## kin-2, cAMP-dependent protein kinase regulatory subunit, Caenorhabditis elegans

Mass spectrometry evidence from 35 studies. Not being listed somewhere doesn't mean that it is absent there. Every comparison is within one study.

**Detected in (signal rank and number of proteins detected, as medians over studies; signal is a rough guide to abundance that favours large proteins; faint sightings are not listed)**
whole body (Caenorhabditis elegans with Salmonella enterica)  no. 110 of 320 (1 study)
whole animal  no. 430 of 4300 (5 studies, 71 to 850)
whole organism  no. 420 of 3800 (7 studies, 260 to 840)
dauer larva  no. 420 of 3100 (1 study)
whole worm  no. 290 of 1400 (1 study)
larva  no. 460 of 3300 (1 study)
whole body  no. 560 of 4700 (11 studies, middle half 460 to 620)
L4 larva  no. 540 of 3800 (2 studies, 430 to 640)
young adult  no. 540 of 3000 (4 studies, 320 to 570)
intestine  no. 490 of 2100 (1 study)
adult worm  no. 490 of 2100 (1 study)
gravid adult  no. 630 of 3400 (1 study)
gonad  no. 1400 of 2500 (1 study)

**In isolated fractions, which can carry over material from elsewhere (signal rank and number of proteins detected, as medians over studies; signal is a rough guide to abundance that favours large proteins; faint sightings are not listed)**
whole-animal lysate, insoluble fraction  no. 180 of 2700 (1 study)
whole-animal lysate, soluble fraction  no. 240 of 4000 (1 study)
whole animal, insoluble fraction  no. 830 of 3900 (1 study)
L4 larva, mitochondria  no. 1100 of 5900 (1 study)

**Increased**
adult day 5 vs adult day 1, in single whole adult Caenorhabditis elegans worms: 1.5-fold (n=11)

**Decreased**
added Sip1 vs no added chaperone, in insoluble fraction of lysate from non-synchronized hsp-17 deletion Caenorhabditis elegans heated at 37 °C: 2.4-fold (n=4)

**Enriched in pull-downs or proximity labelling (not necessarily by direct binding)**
anti-Lys48-linked polyubiquitin IP vs anti-FLAG control IP, in immunoprecipitates from wild-type Caenorhabditis elegans at day 5 of adulthood: 3.8-fold (n=3)
TurboID::NPP-14 pull-down vs TurboID::PIE-1 3'UTR control, in TurboID proximity-labelling pull-downs from adult Caenorhabditis elegans: 2.1-fold (n=3)
mitoUFD pull-down vs mitoGFP control pull-down, in GFP-Trap pull-downs from mitochondrial fractions of Caenorhabditis elegans day 1 adults: quantified only in mitoUFD bait (n=4)

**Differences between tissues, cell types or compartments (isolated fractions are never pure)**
gonad vs intestine, single-worm tissue, in Caenorhabditis elegans: 7.2-fold lower (n=6)
gonad vs intestine, tissue pooled from five worms, in Caenorhabditis elegans: 12-fold lower (n=4)
gonad vs intestine, in Caenorhabditis elegans: 25-fold lower (n=3)